Title: phgdh – D-3-phosphoglycerate dehydrogenase, Xenopus tropicalis

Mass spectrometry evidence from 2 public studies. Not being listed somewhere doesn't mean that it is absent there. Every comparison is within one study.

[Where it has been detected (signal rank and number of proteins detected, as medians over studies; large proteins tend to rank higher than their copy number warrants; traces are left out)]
  embryo; no. 190 of 1900 (1 study)
  toe tip with claw; no. 340 of 2100 (1 study)
  toe tip; no. 450 of 2300 (1 study)
  back skin; no. 480 of 2100 (1 study)